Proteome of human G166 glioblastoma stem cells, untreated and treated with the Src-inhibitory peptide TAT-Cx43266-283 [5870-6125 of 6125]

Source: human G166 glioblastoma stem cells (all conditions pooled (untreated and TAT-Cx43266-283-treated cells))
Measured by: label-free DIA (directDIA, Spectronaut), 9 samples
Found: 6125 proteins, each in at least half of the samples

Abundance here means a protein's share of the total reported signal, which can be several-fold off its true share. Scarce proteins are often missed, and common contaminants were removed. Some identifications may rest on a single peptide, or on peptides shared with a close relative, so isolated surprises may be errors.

Target of rapamycin complex 2 subunit MAPKAP1 (MAPKAP1): 2.8 ppm; HEAT repeat-containing protein 5B (HEATR5B): 2.8 ppm; Seipin (BSCL2): 2.8 ppm; Tetratricopeptide repeat protein 27 (TTC27): 2.8 ppm; Phagosome assembly factor 1 (PHAF1): 2.8 ppm; Dipeptidyl peptidase 8 (DPP8): 2.7 ppm; Microprocessor complex subunit DGCR8 (DGCR8): 2.7 ppm; Zinc finger protein 581 (ZNF581): 2.7 ppm; Ubiquitin carboxyl-terminal hydrolase 3 (USP3): 2.7 ppm; Spindle and kinetochore-associated protein 3 (SKA3): 2.7 ppm; MAP kinase-interacting serine/threonine-protein kinase 1 (MKNK1): 2.7 ppm; Pleckstrin homology domain-containing family A member 1 (PLEKHA1): 2.7 ppm; Macrophage immunometabolism regulator (MACIR): 2.7 ppm; Sushi repeat-containing protein SRPX (SRPX): 2.7 ppm; Mitochondrial fission regulator 1 (MTFR1): 2.7 ppm; U11/U12 small nuclear ribonucleoprotein 35 kDa protein (SNRNP35): 2.7 ppm; Zinc finger protein castor homolog 1 (CASZ1): 2.7 ppm; Apolipoprotein E (APOE): 2.7 ppm; Zinc finger protein 292 (ZNF292): 2.7 ppm; Plexin-A3 (PLXNA3): 2.7 ppm; Flap endonuclease GEN homolog 1 (GEN1): 2.7 ppm; Stanniocalcin-2 (STC2): 2.6 ppm; Ubiquitin carboxyl-terminal hydrolase 53 (USP53): 2.6 ppm; Metal transporter CNNM3 (CNNM3): 2.6 ppm; Cyclin-dependent kinase 2-interacting protein (CINP): 2.6 ppm; Cleavage and polyadenylation specificity factor subunit 6 (CPSF6): 2.6 ppm.
tRNA:m(4)X modification enzyme TRM13 homolog (TRMT13): 2.6 ppm; Intraflagellar transport protein 20 homolog (IFT20): 2.6 ppm; ATP-dependent RNA helicase DDX54 (DDX54): 2.6 ppm; Zinc finger protein 76 (ZNF76): 2.6 ppm; Sterile alpha motif domain-containing protein 9-like (SAMD9L): 2.6 ppm; Succinate dehydrogenase cytochrome b560 subunit, mitochondrial (SDHC): 2.6 ppm; Nephrocystin-4 (NPHP4): 2.6 ppm; E3 ubiquitin-protein ligase TRIM68 (TRIM68): 2.6 ppm; ADP-ribosylation factor 1 (ARF1): 2.6 ppm; Small integral membrane protein 12 (SMIM12): 2.6 ppm; Breast cancer metastasis-suppressor 1 (BRMS1): 2.5 ppm; Testis-specific H1 histone (H1-7): 2.5 ppm; Cysteine-rich protein 2-binding protein (KAT14): 2.5 ppm; Zinc finger ZZ-type and EF-hand domain-containing protein 1 (ZZEF1): 2.5 ppm; Amino acid transporter heavy chain SLC3A2 (SLC3A2): 2.5 ppm; Adenylate kinase 8 (AK8): 2.5 ppm; Pantothenate kinase 3 (PANK3): 2.5 ppm; Tumor necrosis factor receptor superfamily member 1A (TNFRSF1A): 2.5 ppm; Proto-oncogene c-Rel (REL): 2.4 ppm; CCAAT/enhancer-binding protein gamma (CEBPG): 2.4 ppm; Cysteine protease ATG4C (ATG4C): 2.4 ppm; Trafficking protein particle complex subunit 6B (TRAPPC6B): 2.4 ppm; Sortilin-related receptor (SORL1): 2.4 ppm; Phospholipid transfer protein C2CD2L (C2CD2L): 2.4 ppm; Zinc finger and BTB domain-containing protein 47 (ZBTB47/ZNF652): 2.4 ppm; Ubiquitin carboxyl-terminal hydrolase BAP1 (BAP1): 2.4 ppm.
Protein sel-1 homolog 3 (SEL1L3): 2.4 ppm; E3 ubiquitin-protein ligase UBR3 (UBR3): 2.3 ppm; Transcription factor E2F7 (E2F7): 2.3 ppm; Septin-7 (SEPTIN7): 2.3 ppm; Capping protein-inhibiting regulator of actin dynamics (CRACD): 2.3 ppm; Zinc finger protein 219 (ZNF219): 2.3 ppm; Fibronectin (FN1): 2.3 ppm; Transforming growth factor beta-2 proprotein (TGFB2): 2.2 ppm; Inactive rhomboid protein 2 (RHBDF2): 2.2 ppm; Histone acetyltransferase KAT2B (KAT2B): 2.2 ppm; Histone-lysine N-methyltransferase SETD2 (SETD2): 2.2 ppm; Spindlin-2A (SPIN2A/SPIN2B): 2.2 ppm; E3 ubiquitin-protein ligase MGRN1 (MGRN1): 2.2 ppm; PMS1 protein homolog 1 (PMS1): 2.2 ppm; Zinc finger protein 574 (ZNF574): 2.2 ppm; SH3 domain-binding protein 5-like (SH3BP5L): 2.2 ppm; E3 ubiquitin-protein ligase RNF169 (RNF169): 2.2 ppm; Cysteine and histidine-rich protein 1 (CYHR1): 2.1 ppm; KICSTOR subunit 2 (KICS2): 2.1 ppm; Alpha-mannosidase 2x (MAN2A2): 2.1 ppm; Uronyl 2-sulfotransferase (UST): 2.1 ppm; Basement membrane-specific heparan sulfate proteoglycan core protein (HSPG2): 2.1 ppm; RalA-binding protein 1 (RALBP1): 2.1 ppm; Sentrin-specific protease 6 (SENP6): 2.1 ppm; RecQ-mediated genome instability protein 1 (RMI1): 2.1 ppm; Zinc finger protein 3 (ZNF3): 2.1 ppm.
UDP-GlcNAc:betaGal beta-1,3-N-acetylglucosaminyltransferase 9 (B3GNT9): 2.1 ppm; SWI/SNF-related matrix-associated actin-dependent regulator of chromatin subfamily A-like protein 1 (SMARCAL1): 2.1 ppm; Vacuolar fusion protein MON1 homolog A (MON1A): 2.1 ppm; Fibrillin-2 (FBN2): 2.1 ppm; Peptidyl-glycine alpha-amidating monooxygenase (PAM): 2.1 ppm; Sodium-dependent phosphate transporter 2 (SLC20A2): 2.1 ppm; Zinc finger FYVE domain-containing protein 26 (ZFYVE26): 2.1 ppm; Zinc finger protein 771 (ZNF771): 2.1 ppm; Nuclear prelamin A recognition factor (NARF): 2.1 ppm; DnaJ homolog subfamily B member 14 (DNAJB14): 2 ppm; Protein BANP (BANP): 2 ppm; Protein S100-B (S100B): 2 ppm; Zinc finger CCCH domain-containing protein 6 (ZC3H6): 2 ppm; Ras-related protein Rab-28 (RAB28): 2 ppm; Mediator of RNA polymerase II transcription subunit 6 (MED6): 2 ppm; Zinc finger protein 749 (ZNF749/ZNF134/ZNF154/…): 2 ppm; 2-(3-amino-3-carboxypropyl)histidine synthase subunit 2 (DPH2): 2 ppm; Angiomotin (AMOT): 2 ppm; E3 ubiquitin-protein ligase UHRF2 (UHRF2): 2 ppm; Phosphatidylinositol 4-phosphate 5-kinase type-1 alpha (PIP5K1A): 2 ppm; Guanylate-binding protein 5 (GBP5): 2 ppm; E3 ubiquitin-protein ligase RFWD3 (RFWD3): 1.9 ppm; 2',5'-phosphodiesterase 12 (PDE12): 1.9 ppm; Swi5-dependent recombination DNA repair protein 1 homolog (SFR1): 1.9 ppm; Integrin beta-3 (ITGB3): 1.9 ppm; SUN domain-containing protein 1 (SUN1): 1.9 ppm.
Zinc finger protein 37 homolog (ZFP37): 1.9 ppm; POZ-, AT hook-, and zinc finger-containing protein 1 (PATZ1): 1.9 ppm; COP9 signalosome complex subunit 2 (COPS2): 1.9 ppm; Ubinuclein-1 (UBN1): 1.9 ppm; Sorting nexin-18 (SNX18): 1.9 ppm; Triacylglycerol hydrolase DDHD2 (DDHD2): 1.9 ppm; Zinc finger protein 48 (ZNF48): 1.9 ppm; G-protein coupled receptor-associated sorting protein 2 (GPRASP2): 1.9 ppm; Plexin-A2 (PLXNA2): 1.8 ppm; CDK5 and ABL1 enzyme substrate 2 (CABLES2): 1.8 ppm; Protein SLX4IP (SLX4IP): 1.8 ppm; SH3 domain-containing protein 19 (SH3D19): 1.8 ppm; B-cell CLL/lymphoma 9-like protein (BCL9L): 1.8 ppm; Nuclear receptor coactivator 2 (NCOA2): 1.8 ppm; Zinc finger protein Rlf (RLF): 1.8 ppm; Ephrin type-B receptor 2 (EPHB2): 1.8 ppm; Maleylacetoacetate isomerase (GSTZ1): 1.8 ppm; Retinaldehyde dehydrogenase 3 (ALDH1A3): 1.8 ppm; Copine-8 (CPNE8): 1.8 ppm; Transcription factor Sp2 (SP2): 1.8 ppm; CMP-sialic acid transporter (SLC35A1): 1.8 ppm; Dual specificity tyrosine-phosphorylation-regulated kinase 1A (DYRK1A): 1.8 ppm; Zinc finger protein 691 (ZNF691): 1.7 ppm; GDNF-inducible zinc finger protein 1 (GZF1): 1.7 ppm; Fibroblast growth factor 1 (FGF1): 1.7 ppm; Zinc finger protein 358 (ZNF358): 1.7 ppm.
Alpha-L-iduronidase (IDUA): 1.7 ppm; Transcription factor ETV6 (ETV6): 1.7 ppm; DNA-directed RNA polymerase III subunit RPC7-like (POLR3GL): 1.7 ppm; Kelch-like protein 13 (KLHL13): 1.7 ppm; Solute carrier family 22 member 4 (SLC22A4): 1.7 ppm; A-kinase anchor protein 1, mitochondrial (AKAP1): 1.7 ppm; F-box only protein 38 (FBXO38): 1.7 ppm; Mediator of RNA polymerase II transcription subunit 7 (MED7): 1.6 ppm; NUAK family SNF1-like kinase 2 (NUAK2): 1.6 ppm; RNA-binding motif protein, X-linked-like-2 (RBMXL2): 1.6 ppm; F-box/LRR-repeat protein 17 (FBXL17): 1.6 ppm; MAX gene-associated protein (MGA): 1.6 ppm; Exocyst complex component 3 (EXOC3): 1.6 ppm; Zinc finger MYM-type protein 1 (ZMYM1): 1.6 ppm; Serine/threonine-protein kinase 16 (STK16): 1.6 ppm; CCR4-NOT transcription complex subunit 7 (CNOT7): 1.6 ppm; Coiled-coil domain-containing protein 174 (CCDC174): 1.6 ppm; ATP-binding cassette sub-family A member 2 (ABCA2): 1.6 ppm; Lymphoid-specific helicase (HELLS): 1.6 ppm; Transcription factor E4F1 (E4F1): 1.6 ppm; Serine/threonine-protein kinase SIK2 (SIK2): 1.5 ppm; Hamartin (TSC1): 1.5 ppm; Mitogen-activated protein kinase kinase kinase kinase 4 (MAP4K4): 1.5 ppm; Smoothelin (SMTN): 1.5 ppm; Transcription elongation factor A protein-like 8 (TCEAL8): 1.5 ppm; Band 4.1-like protein 5 (EPB41L5): 1.5 ppm.
Abnormal spindle-like microcephaly-associated protein (ASPM): 1.5 ppm; Zinc finger protein 346 (ZNF346): 1.5 ppm; Cysteine-rich PDZ-binding protein (CRIPT): 1.5 ppm; Zinc finger protein 672 (ZNF672): 1.5 ppm; Sal-like protein 2 (SALL2): 1.5 ppm; Centrosomal protein of 68 kDa (CEP68): 1.4 ppm; Leukocyte receptor cluster member 1 (LENG1): 1.4 ppm; Ras-related protein Rab-7b (RAB7B): 1.4 ppm; Phosphoprotein associated with glycosphingolipid-enriched microdomains 1 (PAG1): 1.4 ppm; Trafficking protein particle complex subunit 3 (TRAPPC3): 1.4 ppm; Kinesin-like protein KIF20B (KIF20B): 1.4 ppm; Erythroid differentiation-related factor 1 (EDRF1): 1.4 ppm; Tumor necrosis factor receptor type 1-associated DEATH domain protein (TRADD): 1.4 ppm; GRB2-associated-binding protein 1 (GAB1): 1.4 ppm; Protein phosphatase EYA3 (EYA3): 1.3 ppm; Centrosomal protein CCDC61 (CCDC61): 1.3 ppm; Telomerase-binding protein EST1A (SMG6): 1.3 ppm; Signal-induced proliferation-associated 1-like protein 1 (SIPA1L1): 1.3 ppm; Zinc finger protein 768 (ZNF768): 1.3 ppm; Proline-rich protein 36 (PRR36): 1.3 ppm; BCL-6 corepressor-like protein 1 (BCORL1): 1.3 ppm; Syndecan-4 (SDC4): 1.3 ppm; Contactin-1 (CNTN1): 1.2 ppm; Delta(24)-sterol reductase (DHCR24): 1.2 ppm; Nucleolar and spindle-associated protein 1 (NUSAP1): 1.2 ppm; Protein phosphatase 1 regulatory subunit 12B (PPP1R12B): 1.2 ppm.
Ral guanine nucleotide dissociation stimulator-like 2 (RGL2): 1.2 ppm; Centromere protein P (CENPP): 1.2 ppm; Breast cancer anti-estrogen resistance protein 1 (BCAR1): 1.2 ppm; Protein OSCP1 (OSCP1): 1.2 ppm; Probable E3 ubiquitin-protein ligase HERC1 (HERC1): 1.2 ppm; Transport and Golgi organization protein 2 homolog (TANGO2): 1.2 ppm; Protein hinderin (KIAA1328): 1.2 ppm; Protein kinase C delta type (PRKCD): 1.1 ppm; Zinc finger protein 511 (ZNF511): 1.1 ppm; NTF2-related export protein 2 (NXT2): 1.1 ppm; Early estrogen-induced gene 1 protein (EEIG1): 1.1 ppm; Zinc finger protein 311 (ZNF311/ZKSCAN4/ZKSCAN3): 1.1 ppm; Unconventional myosin-X (MYO10): 1.1 ppm; Rho GTPase-activating protein 19 (ARHGAP19): 1.1 ppm; Inactive tyrosine-protein kinase transmembrane receptor ROR1 (ROR1): 1.1 ppm; Poly(ADP-ribose) glycohydrolase (PARG): 1 ppm; Homeobox protein PKNOX1 (PKNOX1): 1 ppm; Something about silencing protein 10 (UTP3): 1 ppm; U7 snRNA-associated Sm-like protein LSm10 (LSM10): 1 ppm; USP6 N-terminal-like protein (USP6NL): 1 ppm; ZZ-type zinc finger-containing protein 3 (ZZZ3): 1 ppm; F-box only protein 9 (FBXO9): 0.99 ppm; Ribonuclease 3 (DROSHA): 0.98 ppm; Zinc finger protein 84 (ZNF84): 0.98 ppm; Pseudouridylate synthase RPUSD2 (RPUSD2): 0.97 ppm; Origin recognition complex subunit 1 (ORC1): 0.96 ppm.
Cyclic AMP-dependent transcription factor ATF-7 (ATF7): 0.96 ppm; Cyclic AMP-dependent transcription factor ATF-6 beta (ATF6B): 0.96 ppm; Guanylate cyclase soluble subunit beta-1 (GUCY1B1): 0.95 ppm; Alpha-actinin-2 (ACTN2): 0.94 ppm; Coiled-coil domain-containing protein 91 (CCDC91): 0.92 ppm; DnaJ homolog subfamily A member 4 (DNAJA4): 0.88 ppm; Putative RNA polymerase II subunit B1 CTD phosphatase RPAP2 (RPAP2): 0.88 ppm; Glypican-4 (GPC4): 0.87 ppm; Zinc finger protein 829 (ZNF829/ZNF383): 0.86 ppm; Pleckstrin homology domain-containing family A member 7 (PLEKHA7): 0.86 ppm; AP-4 complex accessory subunit RUSC1 (RUSC1): 0.85 ppm; Large ribosomal subunit protein uL24 (RPL26): 0.84 ppm; Insulin-like growth factor 1 receptor (IGF1R): 0.84 ppm; Tyrosine-protein phosphatase non-receptor type 18 (PTPN18): 0.78 ppm; High affinity cAMP-specific and IBMX-insensitive 3',5'-cyclic phosphodiesterase 8A (PDE8A): 0.77 ppm; Gamma-adducin (ADD3): 0.76 ppm; Zinc finger protein 655 (ZNF655): 0.76 ppm; Solute carrier family 15 member 3 (SLC15A3): 0.75 ppm; Limbin (EVC2): 0.73 ppm; Serine/threonine-protein kinase 17B (STK17B): 0.64 ppm; 55 kDa erythrocyte membrane protein (MPP1): 0.61 ppm; Zinc finger protein 384 (ZNF384): 0.61 ppm; Collagen alpha-1(XIX) chain (COL19A1): 0.6 ppm; Teashirt homolog 3 (TSHZ3): 0.59 ppm; C-Jun-amino-terminal kinase-interacting protein 1 (MAPK8IP1): 0.58 ppm; Transgelin-2 (TAGLN2): 0.57 ppm.
Lysine-specific demethylase RSBN1L (RSBN1L): 0.57 ppm; Histone H2A type 2-C (H2AC20/H2AC18): 0.55 ppm; Catenin delta-2 (CTNND2): 0.54 ppm; Vesicle transport protein USE1 (USE1): 0.53 ppm; Transient receptor potential cation channel subfamily M member 7 (TRPM7): 0.53 ppm; Protein FAM76B (FAM76B): 0.53 ppm; Carbonic anhydrase 3 (CA3): 0.53 ppm; YY1-associated factor 2 (YAF2): 0.53 ppm; Sorting nexin-16 (SNX16): 0.48 ppm; DDB1- and CUL4-associated factor 6 (DCAF6): 0.47 ppm; Rootletin (CROCC): 0.45 ppm; FAST kinase domain-containing protein 2, mitochondrial (FASTKD2): 0.45 ppm; Protein PRRC2B (PRRC2B): 0.41 ppm; Ubiquitin-like modifier-activating enzyme 1 (UBA1): 0.4 ppm; E3 ubiquitin-protein ligase Arkadia (RNF111): 0.38 ppm; HLA class I histocompatibility antigen, alpha chain F (HLA-F): 0.34 ppm; Zinc finger and BTB domain-containing protein 17 (ZBTB17): 0.33 ppm; Zinc finger and BTB domain-containing protein 8B (ZBTB8B): 0.31 ppm; Fibrous sheath-interacting protein 1 (FSIP1): 0.31 ppm; Amphoterin-induced protein 3 (AMIGO3): 0.24 ppm; Protein TANC1 (TANC1): 0.2 ppm; Ephrin-B1 (EFNB1): 0.16 ppm.